== Rattus norvegicus Gsta2 Glutathione S-transferase alpha-2 ==

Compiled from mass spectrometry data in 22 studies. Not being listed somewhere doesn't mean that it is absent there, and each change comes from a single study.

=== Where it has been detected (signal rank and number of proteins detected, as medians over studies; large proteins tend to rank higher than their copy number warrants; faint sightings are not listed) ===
  liver microtissues  rank 33 of 880 (1 study)
  lung  rank 100 of 5100 (1 study)
  primary hepatocytes  rank 110 of 2200 (1 study)
  liver  rank 140 of 2700 (12 studies, middle half 76 to 340)
  spermatocytes  rank 460 of 4300 (1 study)
  urine  rank 370 of 1900 (1 study)
  spermatids  rank 660 of 4200 (1 study)
  kidney  rank 750 of 4000 (6 studies, 14 to 1400)
  skeletal muscle  rank 1000 of 3400 (1 study)
  neurointermediate lobe of pituitary  rank 3000 of 7800 (1 study)
  cardiomyocytes  rank 3000 of 5500 (1 study)

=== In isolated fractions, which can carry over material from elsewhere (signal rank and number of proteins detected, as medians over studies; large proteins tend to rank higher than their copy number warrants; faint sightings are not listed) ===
  primary hepatocytes, culture medium  rank 200 of 720 (1 study)
  juxtamedullary renal cortex, depleted of abundant proteins  rank 400 of 1500 (1 study)

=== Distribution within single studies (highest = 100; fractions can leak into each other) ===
  liver 100, kidney 8, lung 1
  kidney 100, testis 22, lung 12, skeletal muscle 1

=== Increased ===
  low-dose disulfiram vs control diet [liver of adult male Sprague-Dawley rats fed a standard diet]: 2× (n=8)
  high-dose disulfiram vs control diet [liver of adult male Sprague-Dawley rats fed a standard diet]: 2.8× (n=8)
  750 µM phenobarbital (72 h) vs untreated [rat 3D liver microtissues (spheroids of hepatocytes)]: 1.5× (n=4)

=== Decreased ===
  bile acid diet (1% w/w, 10 days) vs control diet [colonic epithelial cells isolated from male Wistar Munich rats]: 1.5× (n=5)
  pork protein diet vs casein diet [liver of male Sprague-Dawley rats]: 2.3× (n=10)

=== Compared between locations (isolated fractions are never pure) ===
  brain vs liver [Rattus norvegicus]: quantified only in liver (n=3)
  kidney vs lung [Rattus norvegicus]: 16× higher (n=8, technical repeats)
  kidney vs liver [Rattus norvegicus]: 14× lower (n=3)
  liver vs brain [Rattus norvegicus]: quantified only in liver (n=8, technical repeats)
  lung vs kidney [Rattus norvegicus]: 8.7× lower (n=4)
  leg muscle vs kidney [Rattus norvegicus]: 70× lower (n=4)
  testis vs liver, both fresh frozen [Rattus norvegicus]: quantified only in liver frozen (n=4)
  testis vs kidney [Rattus norvegicus]: 4.2× lower (n=4)
  testis vs liver [Rattus norvegicus]: quantified only in liver (n=3)